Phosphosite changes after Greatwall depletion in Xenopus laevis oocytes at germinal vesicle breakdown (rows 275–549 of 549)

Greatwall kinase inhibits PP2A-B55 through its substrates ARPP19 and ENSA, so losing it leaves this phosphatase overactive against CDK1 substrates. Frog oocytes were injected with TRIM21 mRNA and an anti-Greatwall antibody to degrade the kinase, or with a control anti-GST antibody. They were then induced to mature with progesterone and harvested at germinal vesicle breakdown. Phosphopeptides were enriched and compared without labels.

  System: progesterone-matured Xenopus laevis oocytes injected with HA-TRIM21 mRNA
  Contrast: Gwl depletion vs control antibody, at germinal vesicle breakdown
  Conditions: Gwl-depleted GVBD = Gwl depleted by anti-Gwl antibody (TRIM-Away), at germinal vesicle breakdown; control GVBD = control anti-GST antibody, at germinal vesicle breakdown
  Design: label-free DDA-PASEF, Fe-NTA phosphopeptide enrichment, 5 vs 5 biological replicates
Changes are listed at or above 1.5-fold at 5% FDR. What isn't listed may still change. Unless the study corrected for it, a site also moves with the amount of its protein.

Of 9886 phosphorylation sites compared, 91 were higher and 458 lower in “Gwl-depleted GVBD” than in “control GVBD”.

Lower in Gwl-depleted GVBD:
  sytl2.S T2612 – Synaptotagmin like 2 S homeolog isoform X1 [A0A8J0UL96] | 14x, 5/5 agree
  enah.L S401 – ENAH, actin regulator L homeolog [Q6GPL0] | 14x, 4/4 agree
  LOC108710817 S888 – Gem-associated protein 5-like isoform X2 [A0A8J1MKI2] | 14x, 5/5 agree
  enah.L S396 – ENAH, actin regulator L homeolog [Q6GPL0] | 14x, 4/4 agree
  XELAEV_18021335mg S152 – M-phase inducer phosphatase [A0A974D8Q0] | 14x, 5/5 agree
  LOC108719565 S18 – Histone-lysine N-methyltransferase SETD1B-like isoform X1 [A0A8J1L2W3] | 14x, 3/3 agree
  ubn2.L S953 – Ubinuclein-2 isoform X1 [A0A1L8GNE9] | 14x, 5/5 agree
  prrc2c.L T2547 – protein PRRC2C isoform X1 [A0A8J0UXG1] | 13x, 5/5 agree
  trim36.S S487 – RING-type E3 ubiquitin transferase [A0A8J0UAQ3] | 13x, 5/5 agree
  srgap2.S S894 – SLIT-ROBO Rho GTPase-activating protein 2 isoform X2 [A0A8J1MFH6] | 13x, 3/3 agree
  trim28.L S466 – Tripartite motif containing 28 L homeolog isoform X2 [A0A8J0T9N7] | 13x, 5/5 agree
  trim28.L S465 – Tripartite motif containing 28 L homeolog isoform X2 [A0A8J0T9N7] | 13x, 5/5 agree
  LOC397931 S41 – Tubulin alpha chain [Q5U4V6] | 13x, 5/5 agree
  XELAEV_18030252mg S399 – enoyl-CoA hydratase [A0A974CTN7] | 13x, 5/5 agree
  XELAEV_18011037mg S78 – Activated RNA polymerase II transcriptional coactivator p15 [A0A974DXV9] | 13x, 5/5 agree
  anapc5.L T235 – Anaphase-promoting complex subunit 5 [Q0IH16] | 12x, 2/2 agree
  zranb3.L S628 – DNA annealing helicase and endonuclease ZRANB3 [A0A974H3R9] | 12x, 5/5 agree
  LOC108719847 T898 – Supervillin isoform X9 [A0A8J1L1A7] | 12x, 5/5 agree
  afdn.S S1148 – Afadin isoform X4 [A0A8J1KUH2] | 12x, 5/5 agree
  XELAEV_18025442mg T2562 – BAT2 N-terminal domain-containing protein [A0A974HLV1] | 12x, 4/4 agree
  LOC108703911 S449 – NFATC2-interacting protein [A0A8J0U654] | 12x, 5/5 agree
  nup133.S S36 – Nuclear pore complex protein Nup133-like [A0A1L8GS04] | 12x, 3/3 agree
  XELAEV_18014220mg S128 – Histone H2A [A0A974DHQ8] | 12x, 5/5 agree
  vasp.L S244 – Vasodilator stimulated phosphoprotein L homeolog isoform X1 [A0A8J0TEN9] | 12x, 5/5 agree
  rbm12.L T108 – RNA binding motif protein 12 L homeolog [Q6PCK5] | 12x, 5/5 agree
  nup35.L T271 – Nucleoporin NUP53 [Q90XA9] | 12x, 5/5 agree
  XELAEV_18035208mg S144 – Type-1 angiotensin II receptor-associated protein-like [A0A974CF74] | 11x, 5/5 agree
  afdn.L S1152 – Afadin isoform X5 [A0A8J1KLN2] | 11x, 5/5 agree
  pelp1.L S455 – Proline-, glutamic acid- and leucine-rich protein 1 [A0A8J0URX3] | 11x, 5/5 agree
  dync1li1.S T466 – Dynein light intermediate chain [Q9DDL0] | 11x, 5/5 agree
  npat S1035 – Protein NPAT [A2RRX6] | 11x, 5/5 agree
  XELAEV_18005325mg S495 – Microtubule-associated tumor suppressor 1 [A0A974I347] | 11x, 3/3 agree
  XELAEV_18032566mg S2161 – FHA domain-containing protein [A0A974CPR4] | 11x, 4/4 agree
  oxr1.L S492 – Oxidation resistance protein 1 [A0A8J1KY04] | 11x, 5/5 agree
  afdn.S S1149 – Afadin isoform X4 [A0A8J1KUH2] | 11x, 5/5 agree
  LOC108719847 T899 – Supervillin isoform X9 [A0A8J1L1A7] | 11x, 5/5 agree
  ubn2.L T952 – Ubinuclein-2 isoform X1 [A0A1L8GNE9] | 11x, 5/5 agree
  pcm-1 S1599 – Pcm-1 protein [B7ZSB2] | 11x, 5/5 agree
  XELAEV_18043768mg S484 – PCI domain-containing protein [A0A974BXI8] | 10x, 5/5 agree
  spag5.L S660 – Sperm-associated antigen 5 [A0A974HXJ7] | 10x, 5/5 agree
  mcm5-a T546 – DNA replication licensing factor mcm5-A [P55862] | 10x, 5/5 agree
  cep350.L T346 – CAP-Gly domain-containing protein [A0A974D6B2] | 10x, 2/2 agree
  afdn.L S1153 – Afadin isoform X5 [A0A8J1KLN2] | 10x, 5/5 agree
  lmo7.L S290 – LIM domain 7 protein L homeolog isoform X18 [A0A8J0U370] | 10x, 5/5 agree
  XELAEV_18042330mg S275 – MAP7 domain-containing protein 3 [A0A974C3Y0] | 10x, 5/5 agree
  enah.S S407 – ENAH, actin regulator S homeolog isoform X2 [A0A8J0VEJ7] | 9.9x, 5/5 agree
  XELAEV_18036235mg S179 – BRCT domain-containing protein [A0A974CJ81] | 9.9x, 3/3 agree
  nup35.S T269 – Nucleoporin NUP53 [A0A1L8EPF0] | 9.7x, 5/5 agree
  nup35.L T248 – Nucleoporin NUP53 [Q90XA9] | 9.7x, 5/5 agree
  ubqln1.L T9 – Ubiquilin 1 L homeolog [Q6DCM1] | 9.7x, 5/5 agree
  XELAEV_18006642mg S217 – Groucho/TLE N-terminal Q-rich domain-containing protein [A0A974I4B8] | 9.6x, 5/5 agree
  nup133.S S37 – Nuclear pore complex protein Nup133-like [A0A1L8GS04] | 9.6x, 4/4 agree
  LOC108704466 T3679 – HECT-type E3 ubiquitin transferase [A0A8J1LHQ4] | 9.5x, 5/5 agree
  nup35.L T286 – Nucleoporin NUP53 [Q90XA9] | 9.4x, 5/5 agree
  XELAEV_18022476mg S80 – Probable RNA polymerase II nuclear localization protein SLC7A6OS [A0A974D397] | 9.3x, 5/5 agree
  oxr1.L S496 – Oxidation resistance protein 1 [A0A8J1KY04] | 9.2x, 5/5 agree
  snd1.L S422 – Staphylococcal nuclease domain-containing protein [Q7ZY98] | 9.1x, 5/5 agree
  XELAEV_18043463mg S827 – C2H2-type domain-containing protein [A0A974BWQ8] | 9.1x, 5/5 agree
  XELAEV_18008445mg S107 – Spindle and kinetochore-associated protein 1 [A0A974I631] | 9x, 5/5 agree
  XELAEV_18008842mg S796 – Lysine-specific demethylase [A0A974I087] | 9x, 5/5 agree
  gcna.L S351 – Uncharacterized protein gcna.L isoform X1 [A0A1L8F6Y3] | 9x, 5/5 agree
  XELAEV_18043768mg T485 – PCI domain-containing protein [A0A974BXI8] | 8.9x, 5/5 agree
  tsc22d1.L S378 – TSC22 domain family protein 1 [A0A1L8HHL1] | 8.9x, 5/5 agree
  bola2.L S6 – BolA family member 2 L homeolog [Q6GN90] | 8.9x, 5/5 agree
  LOC108707477 S993 – AT-rich interactive domain-containing protein 1A [A0A8J0UCR6] | 8.8x, 5/5 agree
  xrcc1.S T230 – DNA repair protein XRCC1 [A0A8J1LDT3] | 8.7x, 5/5 agree
  XELAEV_18044303mg S330 – Coilin N-terminal domain-containing protein [A0A974BYG9] | 8.7x, 5/5 agree
  dync1li1.S S402 – Dynein light intermediate chain [Q9DDL0] | 8.7x, 5/5 agree
  nup35.S T261 – Nucleoporin NUP53 [A0A1L8EPF0] | 8.6x, 5/5 agree
  XELAEV_18039174mg S51 – Negative elongation factor E [A0A974C7F7] | 8.6x, 5/5 agree
  tsc2.L S1052 – Rap-GAP domain-containing protein [A0A974C0J8] | 8.5x, 5/5 agree
  XELAEV_18031628mg S16 – Biogenesis of lysosome-related organelles complex 1 subunit 5 [A0A974HFW6] | 8.5x, 5/5 agree
  LOC398200 S178 – DNA polymerase [B7ZRF3] | 8.4x, 5/5 agree
  pcm-1 S806 – Pcm-1 protein [B7ZSB2] | 8.4x, 5/5 agree
  mcm10 S674 – Protein MCM10 homolog [Q5EAW4] | 8.3x, 5/5 agree
  XELAEV_18017717mg S719 – G2 and S phase-expressed protein 1 N-terminal domain-containing protein [A0A974DBX0] | 8.3x, 5/5 agree
  bcl9.S T137 – B-cell CLL/lymphoma 9 protein isoform X1 [A0A1L8H5D8] | 8.3x, 5/5 agree
  XELAEV_18017835mg S315 – 2-oxoadipate dehydrogenase complex component E1 [A0A974DEQ3] | 8.2x, 5/5 agree
  srsf11.S S180 – RRM domain-containing protein [A0A974D199] | 8.2x, 5/5 agree
  XELAEV_18036318mg S225 – Electron transfer flavoprotein subunit beta [A0A974HDC5] | 8.2x, 5/5 agree
  XELAEV_18014244mg S196 – Charged multivesicular body protein 2b [A0A974HUT7] | 8.1x, 5/5 agree
  nup153.S S341 – Nuclear pore complex protein Nup153-like [A0A1L8FSD4] | 8.1x, 4/4 agree
  XELAEV_18042330mg T274 – MAP7 domain-containing protein 3 [A0A974C3Y0] | 8.1x, 5/5 agree
  LOC398610 S102 – LOC398610 protein [A1A5J1] | 8.1x, 5/5 agree
  rilpl1.S S328 – RILP-like protein 1 [A0A974DWP6] | 8x, 5/5 agree
  afdn.S S1876 – Afadin isoform X4 [A0A8J1KUH2] | 8x, 5/5 agree
  thumpd2.L S125 – THUMP domain containing 2 L homeolog isoform X1 [A0A1L8G7X0] | 8x, 5/5 agree
  mrps36.S S97 – LOC100037103 protein [A2BD64] | 7.9x, 5/5 agree
  smchd1.L S1925 – SMC hinge domain-containing protein [A0A974HG64] | 7.9x, 5/5 agree
  XELAEV_18008445mg S105 – Spindle and kinetochore-associated protein 1 [A0A974I631] | 7.8x, 5/5 agree
  ung.L S21 – Uracil-DNA glycosylase [Q6ING8] | 7.8x, 5/5 agree
  lmo7.L S293 – LIM domain 7 protein L homeolog isoform X18 [A0A8J0U370] | 7.8x, 5/5 agree
  XELAEV_18032190mg S577 – RRM domain-containing protein [A0A974CPJ3] | 7.7x, 5/5 agree
  ckap5.S T1138 – Cytoskeleton-associated protein 5-A-like isoform X2 [A0A1L8GDM4] | 7.7x, 5/5 agree
  LOC108695735 S2236 – non-specific serine/threonine protein kinase [A0A8J1L7T9] | 7.7x, 5/5 agree
  tcf20.L S73 – Transcription factor 20 isoform X2 [A0A8J1MYN1] | 7.6x, 5/5 agree
  XELAEV_18029541mg S1240 – Eukaryotic translation initiation factor 4 gamma 1 [A0A974CRV4] | 7.6x, 4/4 agree
  rabl6.S S386 – Rab-like protein 6 isoform X2 [A0A1L8F0V6] | 7.6x, 3/3 agree
  vapbl.S S158 – Vesicle-associated membrane protein-associated protein B/C isoform X2 [A0A8J1M227] | 7.5x, 5/5 agree
  gatad2a.S S262 – Uncharacterized protein LOC100158394 isoform X1 [A0A8J0U284] | 7.4x, 5/5 agree
  adrm1-a S210 – Proteasomal ubiquitin receptor ADRM1-A [Q6GN67] | 7.3x, 5/5 agree
  dctn1.L T91 – Dynactin subunit 1 [A0A8J1KKY2] | 7.3x, 5/5 agree
  trim25.S S420 – E3 ubiquitin/ISG15 ligase TRIM25 [A0A974BUB0] | 7.3x, 5/5 agree
  mcm10 S530 – Protein MCM10 homolog [Q5EAW4] | 7.1x, 4/4 agree
  XELAEV_18017898mg T332 – NIPA-like protein [A0A974DCE6] | 7.1x, 5/5 agree
  nup98l.L S496 – Nuclear pore complex protein Nup98-Nup96 [A0A8J1MBF8] | 7.1x, 5/5 agree
  rab6a.S S2 – RAB6A, member RAS oncogene family S homeolog [Q7ZWW1] | 7.1x, 5/5 agree
  ptpn9l.S T342 – Tyrosine-protein phosphatase non-receptor type 9 [A0A974DSJ7] | 7.1x, 5/5 agree
  dync1li2.L S436 – Dynein light intermediate chain [Q0P3S2] | 7x, 5/5 agree
  XELAEV_18034881mg S883 – Srp40 C-terminal domain-containing protein [A0A974CEV0] | 7x, 5/5 agree
  POLD3 T397 – DNA polymerase delta subunit 3 [Q52KS2] | 7x, 5/5 agree
  ccnt2.L S474 – Cyclin-T2 isoform X1 [A0A1L8EVJ2] | 7x, 5/5 agree
  XELAEV_18005325mg S14 – Microtubule-associated tumor suppressor 1 [A0A974I347] | 7x, 5/5 agree
  itprid2.L S1165 – Protein ITPRID2 isoform X2 [A0A8J0TUR4] | 6.9x, 5/5 agree
  tsc2.L S1320 – Rap-GAP domain-containing protein [A0A974C0J8] | 6.9x, 5/5 agree
  XELAEV_18014244mg S200 – Charged multivesicular body protein 2b [A0A974HUT7] | 6.9x, 5/5 agree
  XELAEV_18025811mg S236 – WW domain-binding protein 11 [A0A974D0A6] | 6.9x, 5/5 agree
  LOC108704466 S3654 – HECT-type E3 ubiquitin transferase [A0A8J1LHQ4] | 6.8x, 5/5 agree
  XELAEV_18005139mg S2377 – Biorientation of chromosomes in cell division protein 1-like 1 [A0A974I336] | 6.7x, 5/5 agree
  XELAEV_18042294mg S203 – Transcription initiation factor TFIID subunit 9 [A0A974C3T5] | 6.6x, 5/5 agree
  cast.S S800 – Calpastatin [A0A8J0UAV0] | 6.6x, 5/5 agree
  cast.S S798 – Calpastatin [A0A8J0UAV0] | 6.6x, 5/5 agree
  tcof1.S T719 – Treacher Collins-Franceschetti syndrome 1 S homeolog isoform X6 [A0A8J0UUW3] | 6.6x, 5/5 agree
  nde1-a S285 – Nuclear distribution protein nudE homolog 1-A [Q66J96] | 6.6x, 4/4 agree
  sytl2.S S2611 – Synaptotagmin like 2 S homeolog isoform X1 [A0A8J0UL96] | 6.5x, 5/5 agree
  exosc10.L S794 – Exosome component 10 L homeolog isoform X1 [A0A8J0T9A3] | 6.5x, 5/5 agree
  birc6.S S3571 – Baculoviral IAP repeat-containing protein 6 isoform X1 [A0A8J0VEV1] | 6.5x, 5/5 agree
  XELAEV_18012309mg S482 – 6-phosphofructo-2-kinase/fructose-2,6-bisphosphatase 2 [A0A974DPP8] | 6.4x, 5/5 agree
  XELAEV_18023070mg S502 – Tetratricopeptide SHNi-TPR domain-containing protein [A0A974D3F5] | 6.4x, 5/5 agree
  XELAEV_18008842mg T797 – Lysine-specific demethylase [A0A974I087] | 6.4x, 5/5 agree
  XELAEV_18039228mg S101 – ABC transporter domain-containing protein [A0A974C773] | 6.4x, 5/5 agree
  serbp1.L S376 – Plasminogen activator inhibitor 1 RNA-binding protein isoform X1 [A0A1L8GLU2] | 6.3x, 5/5 agree
  eif4b.L S212 – Eukaryotic translation initiation factor 4B isoform X1 [A0A1L8HIK9] | 6.3x, 5/5 agree
  ckap5.S S1140 – Cytoskeleton-associated protein 5-A-like isoform X2 [A0A1L8GDM4] | 6.2x, 5/5 agree
  ranbp2.S T1134 – E3 SUMO-protein ligase RanBP2 [A0A8J0UNV9] | 6.2x, 5/5 agree
  srrm2.L T2337 – Serine/arginine repetitive matrix protein 2 isoform X1 [A0A1L8EZ15] | 6.2x, 4/4 agree
  mon2.L S210 – Protein MON2 homolog [A0A8J1MIX8] | 6.1x, 5/5 agree
  rabl6.S S387 – Rab-like protein 6 isoform X2 [A0A1L8F0V6] | 6.1x, 5/5 agree
  araf.S S13 – non-specific serine/threonine protein kinase [Q6INV2] | 6x, 5/5 agree
  XELAEV_18030757mg S561 – Serine/threonine-protein kinase greatwall [A0A974HF09] | 5.9x, 5/5 agree
  irs2-b S362 – Insulin receptor substrate 2-B [Q5RJW5] | 5.9x, 5/5 agree
  XELAEV_18040883mg S105 – Myosin tail domain-containing protein [A0A974H985] | 5.9x, 5/5 agree
  tpd52.L S168 – MGC81898 protein [Q6DJP4] | 5.9x, 5/5 agree
  tpd52.S S182 – Uncharacterized protein LOC734839 isoform X1 [A0A8J1L0W8] | 5.9x, 5/5 agree
  pdcd4.S S65 – Programmed cell death protein 4 [A0A1L8FDN6] | 5.9x, 5/5 agree
  LOC397922 S116 – LOC397922 protein [Q640C2] | 5.8x, 4/4 agree
  slc4a1ap.L S179 – Kanadaptin isoform X2 [A0A8J1KQL7] | 5.8x, 5/5 agree
  XELAEV_18038855mg S578 – Myotubularin [A0A974C6S0] | 5.7x, 5/5 agree
  rabl6.S S384 – Rab-like protein 6 isoform X2 [A0A1L8F0V6] | 5.6x, 5/5 agree
  wipf2.S S115 – WAS/WASL-interacting protein family member 2 isoform X2 [A0A8J1LZI6] | 5.6x, 4/4 agree
  npat S194 – Protein NPAT [A2RRX6] | 5.6x, 5/5 agree
  XELAEV_18014822mg S437 – RING-type E3 ubiquitin transferase [A0A974HVC1] | 5.6x, 5/5 agree
  micall2.S S422 – MICAL-like protein 2 [A0A1L8EQI6] | 5.6x, 5/5 agree
  trip4.L S123 – MGC83197 protein [Q6GQZ5] | 5.5x, 5/5 agree
  wdr91.L S277 – WD repeat-containing protein 91 [A0A8J1MK80] | 5.5x, 5/5 agree
  LOC108711102 S2401 – Ankyrin repeat domain-containing protein 17 isoform X3 [A0A8J0UPS7] | 5.4x, 5/5 agree
  cnot3.L S296 – CCR4-NOT transcription complex subunit 3 isoform X1 [A0A1L8FMY0] | 5.4x, 5/5 agree
  vasp.L S246 – MGC80202 protein [Q6GQB0] | 5.3x, 5/5 agree
  tpd52.S S128 – MGC131302 protein [Q3B8E0] | 5.2x, 5/5 agree
  dcp1b.S S146 – 5'-(N(7)-methylguanosine 5'-triphospho)-[mRNA] hydrolase [A0A8J0UUB1] | 5.2x, 5/5 agree
  dync1li2.L T434 – Dynein light intermediate chain [Q0P3S2] | 5.2x, 5/5 agree
  rif1.S T1739 – replication Timing regulatory factor 1 S homeolog isoform X1 [A0A1L8EP28] | 5.1x, 5/5 agree
  XELAEV_18011037mg S81 – Activated RNA polymerase II transcriptional coactivator p15 [A0A974DXV9] | 5.1x, 5/5 agree
  wdr33.S S833 – Pre-mRNA 3' end processing protein WDR33 isoform X1 [A0A1L8G4F1] | 5.1x, 4/4 agree
  XELAEV_18005702mg S125 – Integrator complex subunit 12 [A0A974I3H2] | 5.1x, 5/5 agree
  XELAEV_18028687mg S678 – Non-specific serine/threonine protein kinase [A0A974CS28] | 5.1x, 5/5 agree
  syap1.S T261 – Syap1-prov protein [Q7ZYD8] | 5x, 5/5 agree
  washc2a.L S307 – WASH complex subunit 2C isoform X3 [A0A8J0T144] | 5x, 5/5 agree
  XELAEV_18042294mg T200 – Transcription initiation factor TFIID subunit 9 [A0A974C3T5] | 5x, 5/5 agree
  eif4a1.L S4 – ATP-dependent RNA helicase [Q6NU02] | 5x, 5/5 agree
  XELAEV_18046308mg S58 – RING-type E3 ubiquitin transferase [A0A974BT33] | 4.9x, 5/5 agree
  trip4.L S145 – MGC83197 protein [Q6GQZ5] | 4.9x, 5/5 agree
  trappc12.S T138 – MGC81264 protein [Q6NU42] | 4.8x, 5/5 agree
  uba1a S30 – E1 ubiquitin-activating enzyme [Q801S7] | 4.8x, 5/5 agree
  stau2.L T518 – Double-stranded RNA-binding protein Staufen homolog 2 [A0A8J1KVT6] | 4.7x, 5/5 agree
  uba1a S28 – E1 ubiquitin-activating enzyme [Q801S7] | 4.7x, 5/5 agree
  nup35.S S138 – Nucleoporin NUP53 [A0A1L8EPF0] | 4.7x, 5/5 agree
  itch.L S190 – E3 ubiquitin-protein ligase [A0A974H2T9] | 4.7x, 5/5 agree
  gdi2.S S439 – Rab GDP dissociation inhibitor [A0A1L8GTQ4] | 4.6x, 5/5 agree
  usp9x.S S594 – ubiquitinyl hydrolase 1 [A0A1L8H6G5] | 4.6x, 4/4 agree
  XELAEV_18017898mg S334 – NIPA-like protein [A0A974DCE6] | 4.5x, 5/5 agree
  rps6ka1.L S363 – Ribosomal protein S6 kinase [Q6GR32] | 4.4x, 5/5 agree
  XELAEV_18037152mg T515 – calcium/calmodulin-dependent protein kinase [A0A974CBL3] | 4.4x, 5/5 agree
  XELAEV_18034881mg T884 – Srp40 C-terminal domain-containing protein [A0A974CEV0] | 4.3x, 5/5 agree
  itch.L S191 – E3 ubiquitin-protein ligase [A0A974H2T9] | 4.3x, 5/5 agree
  zc3h14.L S155 – Zinc finger CCCH domain-containing protein 14 [A0A8J0TBV2] | 4.2x, 5/5 agree
  nup35.S S142 – Nucleoporin NUP53 [A0A1L8EPF0] | 4.2x, 5/5 agree
  slc4a1ap.L S178 – Kanadaptin isoform X2 [A0A8J1KQL7] | 4.1x, 5/5 agree
  ncbp1-a T21 – Nuclear cap-binding protein subunit 1-A [Q6GQ80] | 4.1x, 5/5 agree
  LOC108701130 S1199 – (E3-independent) E2 ubiquitin-conjugating enzyme UBE2O isoform X1 [A0A8J1LUY0] | 4.1x, 5/5 agree
  heatr6.S S181 – HEAT repeat-containing protein 6 [A0A8J1MC19] | 3.9x, 5/5 agree
  nup35.S S139 – Nucleoporin NUP53 [A0A1L8EPF0] | 3.9x, 5/5 agree
  dctn6.L S15 – Dynactin subunit 6 [Q6IRC3] | 3.8x, 5/5 agree
  zfr.L S584 – Zinc finger RNA-binding protein [A0A8J0VIS0] | 3.8x, 5/5 agree
  nup35.L T256 – Nucleoporin NUP53 [Q90XA9] | 3.7x, 5/5 agree
  c2h1orf116.L T396 – Specifically androgen-regulated gene protein [A0A974HY51] | 3.6x, 5/5 agree
  LOC108696439 S255 – Coatomer subunit delta [A0A8J0TB09] | 3.6x, 5/5 agree
  c2h1orf116.L S397 – Specifically androgen-regulated gene protein [A0A974HY51] | 3.6x, 5/5 agree
  XELAEV_18008642mg S1005 – non-specific serine/threonine protein kinase [A0A974E398] | 3.4x, 5/5 agree
  sec24c.L S356 – Protein transport protein Sec24C isoform X3 [A0A8J0TB24] | 3.3x, 5/5 agree
  trim28.S S464 – Uncharacterized protein [A0A974CCP9] | 3.2x, 5/5 agree
  tjp3.L S140 – Uncharacterized protein LOC734528 isoform X3 [A0A1L8HW84] | 3x, 5/5 agree
  trim28.S S465 – Uncharacterized protein [A0A974CCP9] | 3x, 5/5 agree
  ckb.L Y14 – creatine kinase [A0A974C888] | 2.8x, 5/5 agree
  lsm14a.S S182 – Protein LSM14 homolog A-B isoform X1 [A0A8J0TVZ9] | 2.8x, 5/5 agree
  XELAEV_18037108mg T66 – Eukaryotic translation initiation factor 4E-binding protein 2 [A0A974H9U8] | 2.8x, 5/5 agree
  ckb.L S15 – creatine kinase [A0A974C888] | 2.6x, 5/5 agree
  sass6.L S591 – Spindle assembly abnormal protein 6 homolog [A0A8J0UA22] | 2.5x, 5/5 agree
  XELAEV_18043768mg S470 – PCI domain-containing protein [A0A974BXI8] | 2.5x, 5/5 agree

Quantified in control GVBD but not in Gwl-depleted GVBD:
  XELAEV_18010526mg S219 – Hypermethylated in cancer 2 protein [A0A974DVJ2] | 5/5 replicates
  XELAEV_18042476mg S20 – Flotillin [A0A974C441] | 5/5 replicates
  XELAEV_18028119mg S528 – WD repeat and coiled-coil-containing protein [A0A974HKT8] | 5/5 replicates
  trip4.L T122 – MGC83197 protein [Q6GQZ5] | 4/5 replicates
  carmil1.L S1378 – PCNA-interacting partner [A0A1L8FY78] | 4/5 replicates
  LOC108714442 T441 – Tight junction protein ZO-2 isoform X4 [A0A8J0V351] | 5/5 replicates
  zfr S448 – Zinc finger RNA-binding protein [Q6GPM1] | 5/5 replicates
  LOC108711268 S784 – TRPM8 channel-associated factor homolog [A0A1L8GZZ1] | 4/5 replicates
  oxr1.L S182 – Oxidation resistance protein 1 [A0A8J1KY04] | 5/5 replicates
  aldh6a1.S S357 – methylmalonate-semialdehyde dehydrogenase (CoA acylating) [A0A974C2C5] | 5/5 replicates
  XELAEV_18027277mg S3594 – Midasin [A0A974HJW6] | 5/5 replicates
  XELAEV_18039019mg S340 – MAP7 domain-containing protein 3 [A0A974C7X1] | 5/5 replicates
  mta2.L S574 – Metastasis associated 1 family member 2 L homeolog [Q9PUN0] | 4/5 replicates
  fbxo7.S S460 – F-box only protein 7 [A0A1L8GQJ3] | 5/5 replicates
  XELAEV_18029541mg S726 – Eukaryotic translation initiation factor 4 gamma 1 [A0A974CRV4] | 5/5 replicates
  camsap3.L S555 – CKK domain-containing protein [A0A974HTV6] | 5/5 replicates
  srrt-b T143 – Serrate RNA effector molecule homolog B [Q6INH5] | 4/5 replicates
  XELAEV_18039166mg S229 – Short myomegalin-like EB1 binding protein N-terminal domain-containing protein [A0A974H7W8] | 5/5 replicates
  map4.S T889 – Microtubule-associated protein [A0A1L8FQC1] | 4/5 replicates
  gcna.L S295 – Uncharacterized protein gcna.L isoform X1 [A0A1L8F6Y3] | 4/5 replicates
  znf638.L T2355 – Zinc finger protein 638 isoform X3 [A0A8J1MMB1] | 4/5 replicates
  map4k4.L S963 – non-specific serine/threonine protein kinase [A0A8J0UFP8] | 5/5 replicates
  aven.L S196 – Apoptosis, caspase activation inhibitor L homeolog [A1L2J7] | 4/5 replicates
  XELAEV_18039166mg S227 – Short myomegalin-like EB1 binding protein N-terminal domain-containing protein [A0A974H7W8] | 5/5 replicates
  XELAEV_18026558mg S498 – Mitotic checkpoint serine/threonine-protein kinase BUB1 [A0A974CTY9] | 4/5 replicates
  ltv1 S318 – Protein LTV1 homolog [Q4V838] | 4/5 replicates
  ddx25.L S91 – RNA helicase [B1WBD2] | 5/5 replicates
  arhgap35.L S1168 – Rho GTPase-activating protein 35 [A0A8J0TEJ7] | 4/5 replicates
  vps9d1.L S123 – VPS9 domain-containing protein 1 [A0A8J0U641] | 4/5 replicates
  mre11 T636 – Double-strand break repair protein MRE11 [Q9W6K1] | 4/5 replicates
  chd8.L S1918 – Chromodomain-helicase-DNA-binding protein 8 [A0A1L8I025] | 4/5 replicates
  EIF3A T1333 – Eukaryotic translation initiation factor 3 subunit A [A0A974CBX2] | 4/5 replicates
  XELAEV_18041775mg S789 – Fibronectin type-III domain-containing protein [A0A974H5G5] | 5/5 replicates
  XELAEV_18006642mg T318 – Groucho/TLE N-terminal Q-rich domain-containing protein [A0A974I4B8] | 5/5 replicates
  taf15.S S198 – TATA-box binding protein associated factor 15 S homeolog isoform X1 [A0A1L8H831] | 5/5 replicates
  XELAEV_18034277mg S129 – Shootin-1 [A0A974HAY6] | 4/5 replicates
  haus6.L T860 – HAUS augmin like complex subunit 6 L homeolog [A0JPI0] | 5/5 replicates
  dennd5b.L S735 – DENN domain-containing protein 5B isoform X3 [A0A1L8GW72] | 5/5 replicates
  tsnare1.L S9 – t-SNARE domain-containing protein 1-like isoform X4 [A0A8J1KZ71] | 4/5 replicates
  ell2.S S437 – RNA polymerase II elongation factor ELL2 [A0A1L8HR64] | 5/5 replicates
  XELAEV_18005325mg S920 – Microtubule-associated tumor suppressor 1 [A0A974I347] | 5/5 replicates
  inpp4a.S T494 – phosphatidylinositol-3,4-bisphosphate 4-phosphatase [A0A8J1MF40] | 4/5 replicates
  map4.S T827 – Microtubule-associated protein [A0A1L8FQC1] | 4/5 replicates
  exoc8 S48 – Exocyst complex component 8 [Q5U247] | 5/5 replicates
  XELAEV_18022193mg S54 – Tetratricopeptide repeat protein 9C [A0A974D3U7] | 4/5 replicates
  XELAEV_18006584mg T95 – Vesicle transport protein USE1 [A0A974I4B6] | 5/5 replicates
  nup153.L S346 – Nuclear pore complex protein Nup153 isoform X1 [A0A8J1KYA8] | 5/5 replicates
  arhgef16.L S76 – Rho guanine nucleotide exchange factor 16 [A0A974CGE8] | 5/5 replicates
  XELAEV_18005346mg S457 – Sorbin and SH3 domain-containing protein 2 [A0A974DWQ4] | 5/5 replicates
  cobll1.L S870 – Cordon-bleu protein-like 1 isoform X3 [A0A8J0TUI3] | 5/5 replicates
  XELAEV_18011849mg S248 – Connector enhancer of kinase suppressor of ras 2 [A0A974DLM8] | 5/5 replicates
  fkbp15.L S882 – peptidylprolyl isomerase [A0A974C5J5] | 4/5 replicates
  dcp1b.S S445 – 5'-(N(7)-methylguanosine 5'-triphospho)-[mRNA] hydrolase [A0A8J0UUB1] | 4/5 replicates
  XELAEV_18045382mg T140 – Ubiquitin-like domain-containing protein [A0A974H478] | 4/5 replicates
  ubxn7.L T310 – UBX domain-containing protein 7 [A0A8J1KQ20] | 4/5 replicates
  ewsr1.S S301 – RNA-binding protein EWS [A0A974E322] | 5/5 replicates
  anapc1.S S216 – Anaphase-promoting complex subunit 1 isoform X2 [A0A8J0VEN0] | 5/5 replicates
  LOC108695700 S530 – Shootin-1 [A0A8J1L995] | 4/5 replicates
  hmgn3.L S32 – High mobility group nucleosome-binding domain-containing protein 3 [A0A8J0TW62] | 5/5 replicates
  XELAEV_18042365mg S224 – WH1 domain-containing protein [A0A974H697] | 5/5 replicates
  pclaf T28 – PCNA-associated factor [Q5HZL4] | 5/5 replicates
  apc.S T1445 – Adenomatous polyposis coli protein [A0A974I1U4] | 4/5 replicates
  mga.L S433 and/or S436 – MAX gene-associated protein isoform X1 [A0A1L8FAD9] | 5/5 replicates
  vps50.L S954 – Syndetin isoform X1 [A0A1L8FVT7] | 4/5 replicates
  XELAEV_18035936mg S339 – C-Jun-amino-terminal kinase-interacting protein 4-like [A0A974CGI3] | 5/5 replicates
  XELAEV_18015843mg S200 – Spermatogenesis-associated serine-rich protein 2 [A0A974HWJ3] | 5/5 replicates